## Bos taurus COPS5, COP9 signalosome subunit 5

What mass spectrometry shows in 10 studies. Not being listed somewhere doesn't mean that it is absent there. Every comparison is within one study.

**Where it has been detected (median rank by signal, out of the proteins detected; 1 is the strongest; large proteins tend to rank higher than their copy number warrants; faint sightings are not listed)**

granulosa cells  no. 570 of 4100 (1 study)
testis  no. 710 of 4400 (1 study)
anterior pituitary  no. 1100 of 3800 (1 study)
submandibular gland  no. 1000 of 3100 (1 study)
arcuate nucleus  no. 1300 of 4300 (1 study)
8-12 cell embryo  no. 800 of 1600 (1 study)
kidney  no. 1500 of 5200 (1 study)
vitreous humor  no. 800 of 1200 (1 study)
MDBK cells  no. 1500 of 3100 (1 study)
MDBK cells (Bos taurus with Caprine alphaherpesvirus 1)  no. 1700 of 3100 (1 study)
cumulus cells  no. 1500 of 2100 (1 study)